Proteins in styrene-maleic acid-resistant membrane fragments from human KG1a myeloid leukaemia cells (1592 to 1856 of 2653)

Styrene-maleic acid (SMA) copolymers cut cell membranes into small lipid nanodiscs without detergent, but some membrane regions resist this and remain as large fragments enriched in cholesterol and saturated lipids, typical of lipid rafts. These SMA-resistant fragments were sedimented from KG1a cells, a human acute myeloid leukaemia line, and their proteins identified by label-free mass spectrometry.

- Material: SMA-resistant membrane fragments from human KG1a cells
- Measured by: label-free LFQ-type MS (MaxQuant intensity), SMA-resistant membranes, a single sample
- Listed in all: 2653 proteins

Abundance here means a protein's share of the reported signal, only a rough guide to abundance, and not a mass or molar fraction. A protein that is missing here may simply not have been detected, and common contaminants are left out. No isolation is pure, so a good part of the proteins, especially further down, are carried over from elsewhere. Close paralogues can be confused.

1592. ORM1-like protein 1 (ORMDL1/ORMDL2) [Q9P0S3] | 25 ppm, usual location: endoplasmic reticulum
1593. Structural maintenance of chromosomes protein 1A (SMC1A) [Q14683] | 25 ppm, usual location: nucleus and chromosome
1594. Pre-mRNA 3'-end-processing factor FIP1 (FIP1L1) [Q6UN15] | 25 ppm, usual location: nucleus
1595. Caveolae-associated protein 2 (CAVIN2) [O95810] | 25 ppm, usual location: cytoplasm and cytosol
1596. LIM and calponin homology domains-containing protein 1 (LIMCH1) [Q9UPQ0] | 25 ppm, usual location: cytoplasm and cytoskeleton
1597. SEC23-interacting protein (SEC23IP) [Q9Y6Y8] | 24 ppm, usual location: cytoplasmic vesicle and copii-coated vesicle membrane
1598. Inosine triphosphate pyrophosphatase (ITPA) [Q9BY32] | 24 ppm, usual location: cytoplasm
1599. CD82 antigen (CD82) [P27701] | 24 ppm, usual location: cell membrane and cytoplasmic vesicle
1600. Isovaleryl-CoA dehydrogenase, mitochondrial (IVD) [P26440] | 24 ppm, usual location: mitochondrion
1601. Integral membrane protein 2C (ITM2C) [Q9NQX7] | 24 ppm, usual location: lysosome and cell membrane
1602. S-adenosylhomocysteine hydrolase-like protein 1 (AHCYL1) [O43865] | 24 ppm, usual location: endoplasmic reticulum and cytoplasm
1603. Eukaryotic peptide chain release factor subunit 1 (ETF1) [P62495] | 24 ppm, usual location: cytoplasm
1604. Developmentally-regulated GTP-binding protein 1 (DRG1) [Q9Y295] | 24 ppm, usual location: nucleus and cytoplasm
1605. Protein transport protein Sec61 subunit alpha isoform 1 (SEC61A1) [P61619] | 24 ppm, usual location: endoplasmic reticulum
1606. Cytosolic acyl coenzyme A thioester hydrolase (ACOT7) [O00154] | 24 ppm, usual location: cytoplasm and cytosol
1607. Tripeptidyl-peptidase 1 (TPP1) [O14773] | 24 ppm, usual location: lysosome and melanosome
1608. Peptidyl-prolyl cis-trans isomerase FKBP8 (FKBP8) [Q14318] | 24 ppm, usual location: mitochondrion
1609. Gamma-glutamylcyclotransferase (GGCT) [O75223] | 24 ppm
1610. 17S U2 SnRNP complex component HTATSF1 (HTATSF1) [O43719] | 24 ppm, usual location: nucleus and chromosome
1611. 2-iminobutanoate/2-iminopropanoate deaminase (RIDA) [P52758] | 24 ppm, usual location: cytoplasm and nucleus
1612. Phosphatidylinositol 5-phosphate 4-kinase type-2 alpha (PIP4K2A) [P48426] | 24 ppm, usual location: cell membrane and nucleus
1613. glutaminase (DKFZp686O15119) [Q68D38] | 24 ppm
1614. Mitochondrial import inner membrane translocase subunit Tim8 A (TIMM8A) [O60220] | 24 ppm, usual location: mitochondrion
1615. ER membrane protein complex subunit 5 (MMGT1) [Q8N4V1] | 24 ppm, usual location: endoplasmic reticulum and Golgi
1616. GTP-binding protein 1 (GTPBP1) [O00178] | 24 ppm, usual location: cytoplasm
1617. Ubiquitin-conjugating enzyme E2 D3 (UBE2D3) [P61077] | 24 ppm, usual location: cell membrane and endosome membrane
1618. Retinoic acid-induced protein 1 (RAI1) [Q7Z5J4] | 24 ppm, usual location: cytoplasm and nucleus
1619. c-Myc-binding protein (MYCBP) [Q99417] | 23 ppm, usual location: cytoplasm and nucleus
1620. Inositol monophosphatase 1 (IMPA1) [P29218] | 23 ppm, usual location: cytoplasm
1621. Coatomer subunit zeta-1 (COPZ1) [P61923] | 23 ppm, usual location: cytoplasm and Golgi
1622. Serine palmitoyltransferase 2 (SPTLC2) [O15270] | 23 ppm, usual location: endoplasmic reticulum
1623. Succinate dehydrogenase [ubiquinone] iron-sulfur subunit, mitochondrial (SDHB) [P21912] | 23 ppm, usual location: mitochondrion
1624. Elongin-C (ELOC) [Q15369] | 23 ppm, usual location: nucleus
1625. DnaJ homolog subfamily A member 3, mitochondrial (DNAJA3) [Q96EY1] | 23 ppm, usual location: mitochondrion and cytoplasm
1626. GDP-mannose 4,6 dehydratase (GMDS) [O60547] | 23 ppm
1627. Guanine nucleotide-binding protein subunit alpha-15 (GNA15) [P30679] | 23 ppm
1628. Nardilysin (NRDC) [O43847] | 23 ppm, usual location: mitochondrion and cell projection
1629. 14 kDa phosphohistidine phosphatase (PHPT1) [Q9NRX4] | 23 ppm, usual location: cytoplasm
1630. Ubiquitin recognition factor in ER-associated degradation protein 1 (UFD1) [Q92890] | 23 ppm, usual location: nucleus and cytoplasm
1631. ER membrane protein complex subunit 8 (EMC8) [O43402] | 23 ppm, usual location: endoplasmic reticulum
1632. 4-trimethylaminobutyraldehyde dehydrogenase (ALDH9A1) [P49189] | 23 ppm, usual location: cytoplasm and cytosol
1633. Ubiquitin-like-conjugating enzyme ATG3 (ATG3) [Q9NT62] | 23 ppm, usual location: cytoplasm
1634. Probable ATP-dependent RNA helicase DDX23 (DDX23) [Q9BUQ8] | 23 ppm, usual location: nucleus and chromosome
1635. Cell division cycle and apoptosis regulator protein 1 (CCAR1) [Q8IX12] | 23 ppm, usual location: cytoplasm and perinuclear region
1636. A-kinase anchor protein 8-like (AKAP8L) [Q9ULX6] | 23 ppm, usual location: nucleus and pml body
1637. Membrane-bound glycerophospholipid O-acyltransferase 2 (MBOAT2) [Q6ZWT7] | 23 ppm, usual location: endoplasmic reticulum
1638. Ras-related GTP-binding protein A (RRAGA/RRAGB) [Q7L523] | 23 ppm, usual location: cytoplasm and nucleus
1639. Glutathione peroxidase 7 (GPX7) [Q96SL4] | 23 ppm, usual location: secreted
1640. Alpha-1-acid glycoprotein 1 (ORM1) [P02763] | 23 ppm, usual location: secreted
1641. Haloacid dehalogenase-like hydrolase domain-containing 5 (HDHD5) [Q9BXW7] | 22 ppm
1642. AP-2 complex subunit sigma (AP2S1) [P53680] | 22 ppm, usual location: cell membrane and membrane
1643. Tubulin alpha-1C chain (TUBA1C) [Q9BQE3] | 22 ppm, usual location: cytoplasm and cytoskeleton
1644. Methyl-CpG-binding domain protein 3 (MBD3) [O95983] | 22 ppm, usual location: nucleus and chromosome
1645. Nucleolar RNA helicase 2 (DDX21) [Q9NR30] | 22 ppm, usual location: nucleus and nucleolus
1646. Omega-amidase NIT2 (NIT2) [Q9NQR4] | 22 ppm, usual location: cytoplasm
1647. BAG family molecular chaperone regulator 2 (BAG2) [O95816] | 22 ppm
1648. Epidermal growth factor receptor substrate 15-like 1 (EPS15L1) [Q9UBC2] | 22 ppm, usual location: cell membrane and nucleus
1649. Myosin-IIIa (MYO3A) [Q8NEV4] | 22 ppm, usual location: cytoplasm and cytoskeleton
1650. THUMP domain-containing protein 1 (THUMPD1) [Q9NXG2] | 22 ppm
1651. CD2-associated protein (CD2AP) [Q9Y5K6] | 22 ppm, usual location: cytoplasm and cytoskeleton
1652. EKC/KEOPS complex subunit GON7 (GON7) [Q9BXV9] | 22 ppm, usual location: nucleus
1653. Nuclear cap-binding protein subunit 1 (NCBP1) [Q09161] | 22 ppm, usual location: nucleus and cytoplasm
1654. DnaJ homolog subfamily C member 3 (DNAJC3) [Q13217] | 21 ppm, usual location: endoplasmic reticulum
1655. RNA-binding protein 25 (RBM25) [P49756] | 21 ppm, usual location: nucleus and cytoplasm
1656. Catenin delta-1 (CTNND1) [O60716] | 21 ppm, usual location: cell junction and adherens junction
1657. Glyoxylate reductase/hydroxypyruvate reductase (GRHPR) [Q9UBQ7] | 21 ppm
1658. Platelet-activating factor acetylhydrolase IB subunit beta (PAFAH1B1) [P43034] | 21 ppm, usual location: cytoplasm and cytoskeleton
1659. Phosphatidate cytidylyltransferase 2 (CDS2) [O95674] | 21 ppm, usual location: endoplasmic reticulum
1660. Destrin (DSTN) [P60981] | 21 ppm
1661. DNA mismatch repair protein Msh2 (MSH2) [P43246] | 21 ppm, usual location: nucleus and chromosome
1662. ADP-ribosylhydrolase ARH3 (ADPRS) [Q9NX46] | 21 ppm, usual location: nucleus and cytoplasm
1663. Alpha-1-antichymotrypsin (SERPINA3) [P01011] | 21 ppm, usual location: secreted
1664. La-related protein 4 (LARP4) [Q71RC2] | 21 ppm, usual location: cytoplasm and stress granule
1665. Succinate--CoA ligase [ADP/GDP-forming] subunit alpha, mitochondrial (SUCLG1) [P53597] | 21 ppm, usual location: mitochondrion
1666. Probable ATP-dependent RNA helicase DDX20 (DDX20) [Q9UHI6] | 21 ppm, usual location: cytoplasm and nucleus
1667. AP-2 complex subunit beta (AP2B1) [P63010] | 21 ppm, usual location: cell membrane and membrane
1668. Protein CutA (CUTA) [O60888] | 21 ppm
1669. Serine/threonine-protein phosphatase 4 regulatory subunit 2 (PPP4R2) [Q9NY27] | 21 ppm, usual location: cytoplasm and cytoskeleton
1670. Biogenesis of lysosome-related organelles complex 1 subunit 2 (BLOC1S2) [Q6QNY1] | 21 ppm, usual location: cytoplasm and cytoskeleton
1671. Glutathione synthetase (GSS) [P48637] | 21 ppm
1672. Importin-9 (IPO9) [Q96P70] | 21 ppm, usual location: cytoplasm and nucleus
1673. Striatin-3 (STRN3) [Q13033] | 21 ppm, usual location: cytoplasm and membrane
1674. WASH complex subunit 5 (WASHC5) [Q12768] | 21 ppm, usual location: cytoplasm and cytosol
1675. Transcriptional repressor p66-alpha (GATAD2A) [Q86YP4] | 21 ppm, usual location: nucleus and chromosome
1676. Phosphoribosyl pyrophosphate synthase-associated protein 1 (PRPSAP1) [Q14558] | 21 ppm
1677. Voltage-gated hydrogen channel 1 (HVCN1) [Q96D96] | 20 ppm, usual location: cell membrane and apical cell membrane
1678. Serine/threonine-protein phosphatase PP1-gamma catalytic subunit (PPP1CC) [P36873] | 20 ppm, usual location: cytoplasm and nucleus
1679. Catenin beta-1 (CTNNB1) [P35222] | 20 ppm, usual location: cytoplasm and nucleus
1680. Anamorsin (CIAPIN1) [Q6FI81] | 20 ppm, usual location: cytoplasm and nucleus
1681. Ribonuclease H2 subunit B (RNASEH2B) [Q5TBB1] | 20 ppm, usual location: nucleus
1682. Hexokinase-1 (HK1) [P19367] | 20 ppm, usual location: mitochondrion and cytoplasm
1683. Protein disulfide-isomerase A5 (PDIA5) [Q14554] | 20 ppm, usual location: endoplasmic reticulum
1684. Rho guanine nucleotide exchange factor 2 (ARHGEF2) [Q92974] | 20 ppm, usual location: cytoplasm and cytoskeleton
1685. FAS-associated factor 2 (FAF2) [Q96CS3] | 20 ppm, usual location: cytoplasm and lipid droplet
1686. Eukaryotic translation initiation factor 4E type 2 (EIF4E2) [O60573] | 20 ppm, usual location: cytoplasm and p-body
1687. Branched-chain-amino-acid aminotransferase, mitochondrial (BCAT2) [O15382] | 20 ppm, usual location: mitochondrion
1688. Metaxin-2 (MTX2) [O75431] | 20 ppm, usual location: mitochondrion
1689. Serine/threonine-protein kinase 26 (STK26) [Q9P289] | 20 ppm, usual location: cytoplasm and Golgi
1690. Actin-related protein 2/3 complex subunit 1A (A0A1W2PNV4) | 20 ppm
1691. Microtubule-actin cross-linking factor 1, isoforms 1/2/3/4/5 (MACF1) [Q9UPN3] | 20 ppm, usual location: cytoplasm and cytoskeleton
1692. FMR1-interacting protein NUFIP2 (NUFIP2) [Q7Z417] | 20 ppm, usual location: nucleus and cytoplasm
1693. Malignant T-cell-amplified sequence 1 (MCTS1) [Q9ULC4] | 20 ppm, usual location: cytoplasm
1694. Tyrosine-protein phosphatase non-receptor type 11 (PTPN11) [Q06124] | 20 ppm, usual location: cytoplasm and nucleus
1695. Peptidyl-prolyl cis-trans isomerase F, mitochondrial (PPIF) [P30405] | 20 ppm, usual location: mitochondrion
1696. Spartin (SPART) [Q8N0X7] | 20 ppm, usual location: cytoplasm and midbody
1697. Elongation factor G, mitochondrial (GFM1) [Q96RP9] | 20 ppm, usual location: mitochondrion
1698. Bifunctional 3'-phosphoadenosine 5'-phosphosulfate synthase 1 (PAPSS1) [O43252] | 20 ppm
1699. DCC-interacting protein 13-alpha (APPL1) [Q9UKG1] | 20 ppm, usual location: early endosome membrane and nucleus
1700. WASH complex subunit 2A (WASHC2A) [Q641Q2] | 20 ppm, usual location: early endosome membrane and cell membrane
1701. Large neutral amino acids transporter small subunit 1 (SLC7A5) [Q01650] | 20 ppm, usual location: apical cell membrane and cell membrane
1702. Superkiller complex protein 8 (SKIC8) [Q9GZS3] | 20 ppm, usual location: nucleus and cytoplasm
1703. Mitochondrial import receptor subunit TOM34 (TOMM34) [Q15785] | 19 ppm, usual location: cytoplasm and mitochondrion
1704. Golgi SNAP receptor complex member 1 (GOSR1) [O95249] | 19 ppm, usual location: Golgi
1705. Phosphatidylinositol 3,4,5-trisphosphate 5-phosphatase 1 (INPP5D) [Q92835] | 19 ppm, usual location: cytoplasm and cell membrane
1706. Junctional adhesion molecule A (F11R) [Q9Y624] | 19 ppm, usual location: cell junction and tight junction
1707. SAFB-like transcription modulator (SLTM) [Q9NWH9] | 19 ppm, usual location: nucleus
1708. Leucine zipper protein 1 (LUZP1) [Q86V48] | 19 ppm, usual location: cytoplasm and cytoskeleton
1709. Charged multivesicular body protein 1a (CHMP1A) [Q9HD42] | 19 ppm, usual location: cytoplasm and endosome membrane
1710. SWI/SNF-related matrix-associated actin-dependent regulator of chromatin subfamily A member 2 (SMARCA2) [P51531] | 19 ppm, usual location: nucleus
1711. Cysteine and glycine-rich protein 1 (CSRP1) [P21291] | 19 ppm, usual location: nucleus
1712. U6 snRNA-associated Sm-like protein LSm7 (LSM7) [Q9UK45] | 19 ppm, usual location: nucleus
1713. Transmembrane and ubiquitin-like domain-containing protein 1 (TMUB1) [Q9BVT8] | 19 ppm, usual location: membrane and postsynaptic cell membrane
1714. Transmembrane 9 superfamily member 3 (TM9SF3) [Q9HD45] | 19 ppm, usual location: membrane
1715. Nuclear factor NF-kappa-B p105 subunit (NFKB1) [P19838] | 19 ppm, usual location: cytoplasm and nucleus
1716. Zinc finger protein ubi-d4 (DPF2) [Q92785] | 19 ppm, usual location: nucleus and cytoplasm
1717. Exosome complex component RRP42 (EXOSC7) [Q15024] | 19 ppm, usual location: nucleus and nucleolus
1718. E3 ubiquitin-protein ligase RNF213 (RNF213) [Q63HN8] | 19 ppm, usual location: cytoplasm and cytosol
1719. Formin-like protein 1 (FMNL1) [O95466] | 19 ppm, usual location: cytoplasm and cell membrane
1720. Serine/threonine-protein phosphatase 6 catalytic subunit (PPP6C) [O00743] | 19 ppm, usual location: mitochondrion and cytoplasm
1721. UMP-CMP kinase 2, mitochondrial (CMPK2) [Q5EBM0] | 19 ppm, usual location: mitochondrion
1722. Cleavage and polyadenylation specificity factor subunit 1 (CPSF1) [Q10570] | 19 ppm, usual location: nucleus and nucleoplasm
1723. Proto-oncogene vav (VAV1) [P15498] | 19 ppm
1724. 182 kDa tankyrase-1-binding protein (TNKS1BP1) [Q9C0C2] | 19 ppm, usual location: nucleus and cytoplasm
1725. Coiled-coil domain-containing protein 22 (CCDC22) [O60826] | 19 ppm, usual location: endosome and cytoplasm
1726. Interferon-induced transmembrane protein 2 (IFITM2) [Q01629] | 19 ppm, usual location: cell membrane and lysosome
1727. Saccharopine dehydrogenase-like oxidoreductase (SCCPDH) [Q8NBX0] | 18 ppm
1728. Bromodomain-containing protein 3 (BRD3) [Q15059] | 18 ppm, usual location: nucleus and chromosome
1729. Alcohol dehydrogenase class-3 (ADH5) [P11766] | 18 ppm, usual location: cytoplasm
1730. Transmembrane protein 205 (TMEM205) [Q6UW68] | 18 ppm, usual location: membrane
1731. IGL c560_light_IGKV1-5_IGKJ3 (A0A5C2G943) | 18 ppm
1732. Ubiquitin-associated domain-containing protein 2 (UBAC2) [Q8NBM4] | 18 ppm, usual location: endoplasmic reticulum
1733. Vacuolar ATPase assembly integral membrane protein VMA21 (VMA21) [Q3ZAQ7] | 18 ppm, usual location: endoplasmic reticulum and cytoplasmic vesicle
1734. Non-histone chromosomal protein HMG-14 (HMGN1) [P05114] | 18 ppm, usual location: nucleus and cytoplasm
1735. P-selectin glycoprotein ligand 1 (SELPLG) [Q14242] | 18 ppm, usual location: membrane
1736. Mortality factor 4-like protein 1 (MORF4L1) [Q9UBU8] | 18 ppm, usual location: nucleus
1737. Methionine adenosyltransferase 2 subunit beta (MAT2B) [Q9NZL9] | 18 ppm
1738. Endothelial cell-selective adhesion molecule (ESAM) [Q96AP7] | 18 ppm, usual location: cell junction and adherens junction
1739. Renin receptor (ATP6AP2) [O75787] | 18 ppm, usual location: endoplasmic reticulum and lysosome
1740. F-box only protein 50 (NCCRP1) [Q6ZVX7] | 18 ppm, usual location: cytoplasm
1741. Clustered mitochondria protein homolog (CLUH) [O75153] | 18 ppm, usual location: cytoplasm and cytoplasmic granule
1742. Cytochrome b-c1 complex subunit 8 (UQCRQ) [O14949] | 18 ppm, usual location: mitochondrion
1743. Very-long-chain (3R)-3-hydroxyacyl-CoA dehydratase 3 (HACD3) [Q9P035] | 18 ppm, usual location: endoplasmic reticulum
1744. Coiled-coil and C2 domain-containing protein 1A (CC2D1A) [Q6P1N0] | 18 ppm, usual location: cytoplasm and nucleus
1745. Cytoplasmic FMR1-interacting protein 2 (CYFIP2) [Q96F07] | 18 ppm, usual location: cytoplasm and nucleus
1746. DNA polymerase delta subunit 3 (POLD3) [Q15054] | 18 ppm, usual location: cytoplasm and nucleus
1747. Glutathione S-transferase 3, mitochondrial (MGST3) [O14880] | 18 ppm, usual location: mitochondrion
1748. Ubiquitin-like modifier-activating enzyme 6 (UBA6) [A0AVT1] | 18 ppm
1749. Transcriptional repressor protein YY1 (YY1) [P25490] | 18 ppm, usual location: nucleus
1750. Glucosamine 6-phosphate N-acetyltransferase (GNPNAT1) [Q96EK6] | 18 ppm, usual location: Golgi and endosome membrane
1751. Coiled-coil domain-containing protein 6 (CCDC6) [Q16204] | 17 ppm, usual location: cytoplasm and cytoskeleton
1752. Guanine nucleotide-binding protein G(I)/G(S)/G(O) subunit gamma-7 (GNG7) [O60262] | 17 ppm, usual location: cell membrane
1753. Exportin-5 (XPO5) [Q9HAV4] | 17 ppm, usual location: nucleus and cytoplasm
1754. DNA fragmentation factor subunit alpha (DFFA) [O00273] | 17 ppm, usual location: cytoplasm
1755. Protein SON (SON) [P18583] | 17 ppm, usual location: nucleus
1756. Uncharacterized protein C11orf98 (C11orf98) [E9PRG8] | 17 ppm
1757. Derlin-2 (DERL2) [Q9GZP9] | 17 ppm, usual location: endoplasmic reticulum
1758. Beta-catenin-like protein 1 (CTNNBL1) [Q8WYA6] | 17 ppm, usual location: nucleus and cytoplasm
1759. U6 snRNA-associated Sm-like protein LSm4 (LSM4) [Q9Y4Z0] | 17 ppm, usual location: nucleus
1760. Spermine synthase (SMS) [P52788] | 17 ppm
1761. Cleavage stimulation factor subunit 3 (CSTF3) [Q12996] | 17 ppm, usual location: nucleus
1762. Ribose-phosphate pyrophosphokinase 2 (PRPS2) [P11908] | 17 ppm
1763. Thymidine phosphorylase (TYMP) [P19971] | 17 ppm
1764. Carboxymethylenebutenolidase homolog (CMBL) [Q96DG6] | 17 ppm, usual location: cytoplasm and cytosol
1765. Protein Red (IK) [Q13123] | 17 ppm, usual location: nucleus and nucleoplasm
1766. DCN1-like protein 5 (DCUN1D5) [Q9BTE7] | 17 ppm, usual location: nucleus and cytoplasm
1767. Scaffold protein ILK (ILK) [Q13418] | 17 ppm, usual location: cell junction and focal adhesion
1768. Serine--tRNA ligase, cytoplasmic (SARS1) [P49591] | 17 ppm, usual location: cytoplasm and nucleus
1769. Small ribosomal subunit protein mS23 (MRPS23) [J3QLR8] | 17 ppm
1770. GPI-anchor transamidase component GPAA1 (GPAA1) [O43292] | 17 ppm, usual location: endoplasmic reticulum
1771. mRNA export factor RAE1 (RAE1) [P78406] | 17 ppm, usual location: cytoplasm and nucleus
1772. Myelin basic protein (MBP) [P02686] | 17 ppm, usual location: myelin membrane and nucleus
1773. CDKN2A-interacting protein (CDKN2AIP) [Q9NXV6] | 17 ppm, usual location: nucleus and nucleoplasm
1774. Mitochondrial import inner membrane translocase subunit TIM44 (TIMM44) [O43615] | 17 ppm, usual location: mitochondrion
1775. Spliceosome-associated protein CWC15 homolog (CWC15) [Q9P013] | 17 ppm, usual location: nucleus
1776. Exosome RNA helicase MTR4 (MTREX) [P42285] | 17 ppm, usual location: nucleus and nucleoplasm
1777. Set1/Ash2 histone methyltransferase complex subunit ASH2 (ASH2L) [Q9UBL3] | 17 ppm, usual location: nucleus
1778. NADH-ubiquinone oxidoreductase chain 1 (MT-ND1) [P03886] | 17 ppm, usual location: mitochondrion
1779. CDGSH iron-sulfur domain-containing protein 2 (CISD2) [Q8N5K1] | 17 ppm, usual location: endoplasmic reticulum and mitochondrion
1780. Zinc finger protein 706 (ZNF706) [Q9Y5V0] | 17 ppm, usual location: cytoplasm and nucleus
1781. Transcriptional repressor p66-beta (GATAD2B) [Q8WXI9] | 16 ppm, usual location: nucleus and chromosome
1782. Glutathione S-transferase kappa 1 (GSTK1) [Q9Y2Q3] | 16 ppm, usual location: peroxisome
1783. Tyrosine-protein kinase Fyn (FYN) [P06241] | 16 ppm, usual location: cytoplasm and nucleus
1784. Mitochondrial import inner membrane translocase subunit Tim23 (TIMM23/TIMM23B) [O14925] | 16 ppm, usual location: mitochondrion
1785. Large ribosomal subunit protein mL46 (MRPL46) [Q9H2W6] | 16 ppm, usual location: mitochondrion
1786. E3 ubiquitin-protein ligase PPP1R11 (PPP1R11) [O60927] | 16 ppm
1787. Coiled-coil-helix-coiled-coil-helix domain-containing protein 2 (CHCHD2/CHCHD2P9) [Q9Y6H1] | 16 ppm, usual location: nucleus and mitochondrion
1788. DNA repair protein XRCC4 (XRCC4) [Q13426] | 16 ppm, usual location: nucleus and chromosome
1789. Aspartyl/asparaginyl beta-hydroxylase (ASPH) [Q12797] | 16 ppm, usual location: endoplasmic reticulum and sarcoplasmic reticulum membrane
1790. AP-3 complex subunit sigma-1 (AP3S1) [Q92572] | 16 ppm, usual location: Golgi and cytoplasmic vesicle membrane
1791. RNA-binding protein 15 (RBM15) [Q96T37] | 16 ppm, usual location: nucleus and nucleoplasm
1792. Dihydropteridine reductase (QDPR) [P09417] | 16 ppm
1793. DNA ligase 3 (LIG3) [P49916] | 16 ppm, usual location: mitochondrion and nucleus
1794. Lysine-specific demethylase 2A (KDM2A) [Q9Y2K7] | 16 ppm, usual location: nucleus and nucleoplasm
1795. Guanylate-binding protein 1 (GBP1) [P32455] | 16 ppm, usual location: cytoplasmic vesicle membrane and Golgi
1796. Ras-related protein Rab-18 (RAB18) [Q9NP72] | 16 ppm, usual location: endoplasmic reticulum and Golgi
1797. Src kinase-associated phosphoprotein 2 (SKAP2) [O75563] | 16 ppm, usual location: cytoplasm
1798. Uteroglobin (SCGB1A1) [P11684] | 16 ppm, usual location: secreted
1799. ATP-dependent translocase ABCB1 (ABCB1) [P08183] | 16 ppm, usual location: cell membrane and apical cell membrane
1800. Alpha-amylase 1A (AMY1A/AMY1C/AMY1B/…) [P0DUB6] | 16 ppm, usual location: secreted
1801. Aspartate aminotransferase, cytoplasmic (GOT1) [P17174] | 16 ppm, usual location: cytoplasm
1802. Vigilin (HDLBP) [Q00341] | 15 ppm, usual location: cytoplasm and nucleus
1803. Homeobox protein unc-4 homolog (UNCX) [A6NJT0] | 15 ppm, usual location: nucleus
1804. Complement component C1q receptor (CD93) [Q9NPY3] | 15 ppm, usual location: cell membrane
1805. Rho-associated protein kinase 1 (ROCK1) [Q13464] | 15 ppm, usual location: cytoplasm and cytoskeleton
1806. OCIA domain-containing protein 2 (OCIAD2) [Q56VL3] | 15 ppm, usual location: endosome and mitochondrion
1807. Zinc finger CCCH domain-containing protein 15 (ZC3H15) [Q8WU90] | 15 ppm, usual location: cytoplasm and nucleus
1808. Protein phosphatase 1A (PPM1A) [P35813] | 15 ppm, usual location: nucleus and cytoplasm
1809. Integrin beta-5 (ITGB5) [P18084] | 15 ppm, usual location: cell membrane
1810. Protein spinster homolog 1 (SPNS1) [Q9H2V7] | 15 ppm, usual location: lysosome and mitochondrion
1811. Transcriptional repressor CTCF (CTCF) [P49711] | 15 ppm, usual location: nucleus and nucleoplasm
1812. Exosome complex exonuclease RRP44 (DIS3) [Q9Y2L1] | 15 ppm, usual location: cytoplasm and nucleus
1813. Xaa-Arg dipeptidase (PM20D2) [Q8IYS1] | 15 ppm
1814. Large ribosomal subunit protein mL44 (MRPL44) [Q9H9J2] | 15 ppm, usual location: mitochondrion
1815. Protein FAM234A (FAM234A) [Q9H0X4] | 15 ppm, usual location: membrane
1816. Bifunctional methylenetetrahydrofolate dehydrogenase/cyclohydrolase, mitochondrial (MTHFD2) [P13995] | 15 ppm, usual location: mitochondrion
1817. Sorting nexin-5 (SNX5) [Q9Y5X3] | 15 ppm, usual location: endosome and early endosome
1818. Nucleolar protein 58 (NOP58) [Q9Y2X3] | 15 ppm, usual location: nucleus and nucleolus
1819. V-type proton ATPase subunit G 1 (ATP6V1G1) [O75348] | 15 ppm, usual location: apical cell membrane
1820. Prefoldin subunit 4 (PFDN4) [Q9NQP4] | 15 ppm, usual location: nucleus and cytoplasm
1821. Exosome complex component MTR3 (EXOSC6) [Q5RKV6] | 15 ppm, usual location: cytoplasm and nucleus
1822. Mitochondrial import inner membrane translocase subunit TIM14 (DNAJC19) [Q96DA6] | 15 ppm, usual location: mitochondrion
1823. MICOS complex subunit MIC13 (MICOS13) [Q5XKP0] | 15 ppm, usual location: mitochondrion
1824. Calcineurin B homologous protein 1 (CHP1) [Q99653] | 15 ppm, usual location: nucleus and cytoplasm
1825. Large ribosomal subunit protein bL32m (MRPL32) [Q9BYC8] | 15 ppm, usual location: mitochondrion
1826. Arginine and glutamate-rich protein 1 (ARGLU1) [Q9NWB6] | 15 ppm, usual location: nucleus and chromosome
1827. Porphobilinogen deaminase (HMBS) [P08397] | 15 ppm, usual location: cytoplasm and cytosol
1828. Urokinase-type plasminogen activator (PLAU) [P00749] | 15 ppm, usual location: secreted
1829. Dynein light chain 1, cytoplasmic (DYNLL1) [P63167] | 15 ppm, usual location: cytoplasm and cytoskeleton
1830. Dynactin subunit 2 (DCTN2) [Q13561] | 15 ppm, usual location: cytoplasm and cytoskeleton
1831. Adipose-secreted signaling protein (ADISSP) [Q9GZN8] | 15 ppm, usual location: secreted
1832. DNA polymerase epsilon subunit 4 (POLE4) [Q9NR33] | 15 ppm, usual location: nucleus
1833. NADH dehydrogenase [ubiquinone] 1 subunit C1, mitochondrial (NDUFC1) [O43677] | 15 ppm, usual location: mitochondrion
1834. Glomulin (GLMN) [Q92990] | 15 ppm
1835. Large ribosomal subunit protein uL13m (MRPL13) [Q9BYD1] | 15 ppm, usual location: mitochondrion
1836. Importin subunit alpha-7 (KPNA6) [O60684] | 14 ppm
1837. HBS1-like protein (HBS1L) [Q9Y450] | 14 ppm, usual location: cytoplasm
1838. Acetyl-CoA carboxylase 1 (ACACA) [Q13085] | 14 ppm, usual location: cytoplasm and cytosol
1839. Ras suppressor protein 1 (RSU1) [Q15404] | 14 ppm
1840. ADP-ribosylation factor-like protein 2 (ARL2) [P36404] | 14 ppm, usual location: mitochondrion and cytoplasm
1841. LEM domain-containing protein 2 (LEMD2) [Q8NC56] | 14 ppm, usual location: nucleus and cytoplasm
1842. Echinoderm microtubule-associated protein-like 3 (EML3) [Q32P44] | 14 ppm, usual location: cytoplasm and cytoskeleton
1843. Syntaxin-10 (STX10) [O60499] | 14 ppm, usual location: Golgi
1844. Splicing factor C9orf78 (C9orf78) [Q9NZ63] | 14 ppm, usual location: nucleus and chromosome
1845. Translation initiation factor eIF2B subunit beta (EIF2B2) [P49770] | 14 ppm, usual location: cytoplasm and cytosol
1846. DNA-directed RNA polymerase II subunit RPB1 (POLR2A) [P24928] | 14 ppm, usual location: nucleus and cytoplasm
1847. Regulator of G-protein signaling 10 (RGS10) [O43665] | 14 ppm, usual location: cytoplasm and cytosol
1848. Actin-related protein 2/3 complex subunit 1B (ARPC1B) [O15143] | 14 ppm, usual location: cytoplasm and cytoskeleton
1849. Thimet oligopeptidase (THOP1) [P52888] | 14 ppm, usual location: cytoplasm
1850. Spliceosome-associated protein CWC27 homolog (CWC27) [Q6UX04] | 14 ppm, usual location: nucleus
1851. Importin subunit alpha-3 (KPNA4) [O00629] | 14 ppm, usual location: cytoplasm and nucleus
1852. Elongation factor Ts, mitochondrial (TSFM) [P43897] | 14 ppm, usual location: mitochondrion
1853. SURP and G-patch domain-containing protein 1 (SUGP1) [Q8IWZ8] | 14 ppm, usual location: nucleus
1854. Sorting nexin-12 (SNX12) [Q9UMY4] | 14 ppm, usual location: membrane
1855. Muscleblind-like protein 1 (MBNL1) [Q9NR56] | 14 ppm, usual location: nucleus and cytoplasm
1856. mRNA cap guanine-N(7) methyltransferase (RNMT) [O43148] | 14 ppm, usual location: nucleus